YBR085C-A (Uncharacterized protein YBR085C-A) in Saccharomyces cerevisiae [O43137]

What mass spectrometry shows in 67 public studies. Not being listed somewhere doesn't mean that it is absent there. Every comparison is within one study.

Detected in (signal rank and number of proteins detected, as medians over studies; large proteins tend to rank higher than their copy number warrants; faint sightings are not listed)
- colonies; no. 140 of 2500 (1 study)
- meiotic cells; no. 470 of 2600 (1 study)
- cultured cells; no. 930 of 3000 (60 studies, middle half 570 to 1200)

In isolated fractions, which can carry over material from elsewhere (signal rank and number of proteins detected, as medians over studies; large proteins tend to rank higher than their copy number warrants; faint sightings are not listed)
- cultured cells, cytosol; no. 670 of 2600 (1 study)

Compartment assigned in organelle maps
- cytosol; yeast cells

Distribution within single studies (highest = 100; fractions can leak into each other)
- fractions of cultured cells: 30 kDa filter retentate 100, 50 kDa filter retentate 49, 100 kDa filter retentate 44
- fractions of cultured cells: cytosol 100, 12,000 g pellet 22, 3,000 g pellet 20, 24,000 g pellet 20, down to 78,000 g pellet 6

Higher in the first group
- wild-type Saccharomyces cerevisiae cells grown in SCD medium | tunicamycin (4 h) vs untreated | 3.9-fold (n=4)
- wild-type Saccharomyces cerevisiae cells grown in SCD medium | tunicamycin (2 h) vs untreated | 1.6-fold (n=4)
- wild-type Saccharomyces cerevisiae cells grown in SCD medium | rpn4 deletion vs wild type, both untreated | 2.6-fold (n=4)
- wild-type Saccharomyces cerevisiae cells grown in SCD medium | tunicamycin (4 h) vs untreated, in rpn4 deletion cells | 2.4-fold (n=4)
- soluble fraction of Saccharomyces cerevisiae cultures | 37 °C for 30 min vs 25 °C | 5.8-fold (n=6)
- soluble fraction of Saccharomyces cerevisiae cultures | 42 °C for 30 min vs 25 °C | 7.7-fold (n=6)
- soluble fraction of Saccharomyces cerevisiae cultures | 37 °C for 30 min then recovery at 25 °C vs 25 °C | 5.8-fold (n=3)
- soluble fraction of Saccharomyces cerevisiae cultures | 42 °C for 30 min then recovery at 25 °C vs 25 °C | 10-fold (n=3)
- BY4741 yeast cells | NatA catalytic subunit (naa10) knockout vs wild type, both in synthetic complete medium at 30 °C | 2.7-fold (n=4)
- BY4741 yeast cells | NatB catalytic subunit (naa20) knockout vs wild type, both in synthetic complete medium at 30 °C | 2.8-fold (n=4)
- Saccharomyces cerevisiae cells grown in synthetic complete glucose medium | ups1Δ vs wild type | 1.8-fold (n=4)
- Saccharomyces cerevisiae cells | 42 °C for 60 min vs 25 °C, wild type | 6.3-fold (n=3)
- Saccharomyces cerevisiae cells | 42 °C for 60 min vs 25 °C, Hsf1-depleted Msn2/4-deleted cells | 3.8-fold (n=3)
- diploid SK1 budding yeast cells | 5 h vs 0 h in sporulation medium | 2.5-fold (n=3)
- diploid SK1 budding yeast cells | 10 h vs 0 h in sporulation medium | 1.7-fold (n=3)
- Saccharomyces cerevisiae BY4741 cells | 2 h glycerol at 37°C vs glucose, wild type | 10-fold (n=4)
- clarified lysate of Saccharomyces cerevisiae BY4742 cells from log-phase culture | desiccated and rehydrated soluble fraction vs total lysate | 2.3-fold (n=3)
- whole-cell homogenate of Saccharomyces cerevisiae (strain SSY122) cells grown in SCD medium | 8 mM DTT (2 h) vs untreated | 2.7-fold (n=3)
- whole-cell homogenate of Saccharomyces cerevisiae (strain SSY122) cells grown in SCD medium | 2 ug/ml tunicamycin (3 h) vs untreated | 2.9-fold (n=3)
- Saccharomyces cerevisiae cells | ethanol vs glucose as carbon source, wild type | 1.6-fold (n=4)
- baker's yeast cells | FAS2 promoter and 5' UTR swap vs wild type | 1.8-fold (n=4)
- haploid Saccharomyces cerevisiae cells grown in SCD medium | prior heat shock vs no heat shock, 1 h glucose starvation | 4-fold (n=4)
- haploid Saccharomyces cerevisiae cells grown in SCD medium | prior heat shock vs no heat shock, 20 h glucose starvation | 3.2-fold (n=4)

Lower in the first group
- whole-cell extract of alpha-factor G1-arrested Saccharomyces cerevisiae cells | Zeocin vs untreated, in arp8 deletion cells | 1.5-fold (n=3)
- Saccharomyces cerevisiae cells | Hsf1 depletion with Msn2/Msn4 deletion vs wild type, at 37 °C for 60 min | 8.3-fold (n=2)
- Saccharomyces cerevisiae cells | Hsf1 depletion with Msn2/Msn4 deletion vs wild type, at 42 °C for 60 min | 2.4-fold (n=3)
- Saccharomyces cerevisiae cells | 2 h recovery vs YPE growth, wild type | 2.2-fold (n=3)
- Saccharomyces cerevisiae W303-derived yeast cells | pho81 deletion vs wild type, both under phosphate starvation | 1.9-fold (n=3)
- Saccharomyces cerevisiae W303-derived yeast cells | atg13 pho81 double deletion vs wild type, both under phosphate starvation | 2.1-fold (n=3)
- Saccharomyces cerevisiae W303-derived yeast cells | atg13 deletion vs wild type, both under nitrogen starvation | 2.3-fold (n=3)
- Saccharomyces cerevisiae W303-derived yeast cells | atg13 pho81 double deletion vs wild type, both under nitrogen starvation | 2.4-fold (n=3)

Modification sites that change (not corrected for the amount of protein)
- S15 phosphorylation (O43137): Saccharomyces cerevisiae cells grown in synthetic dextrose complete medium | rapamycin for 1 h vs untreated, in npr1 deletion cells | 2.1-fold higher (n=3)
- S15 phosphorylation (O43137): Saccharomyces cerevisiae wild-type cells grown in synthetic dextrose complete medium | nitrogen starvation vs exponential growth, wild type | 2.1-fold higher (n=6)
- S18 phosphorylation (O43137): Saccharomyces cerevisiae cells grown in synthetic dextrose complete medium | rapamycin for 1 h vs untreated, in npr1 deletion cells | 1.7-fold higher (n=3)
- S18 phosphorylation (O43137): Saccharomyces cerevisiae BY4741 cells | starvation vs exponential growth | 2.2-fold higher (n=2)